Homo sapiens Coiled-coil domain-containing protein 148 (CCDC148)

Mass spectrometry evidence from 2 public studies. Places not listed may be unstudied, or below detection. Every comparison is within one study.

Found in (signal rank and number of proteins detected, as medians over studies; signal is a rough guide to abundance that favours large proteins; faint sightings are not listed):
Merkel cell carcinoma xenograft tumor (Homo sapiens with Mus musculus) | rank 3500 of 11000 (1 study)

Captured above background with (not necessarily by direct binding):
EV RNA-tagged pull-down vs control, 3 h co-incubation, in RNA-binding protein pull-downs from human Jurkat T cells co-incubated with EVs from RBE cells: quantified only in EV RNA 3 h (n=3)
EV RNA-tagged pull-down vs control, 5 h co-incubation, in RNA-binding protein pull-downs from human Jurkat T cells co-incubated with EVs from RBE cells: quantified only in EV RNA 5 h (n=3)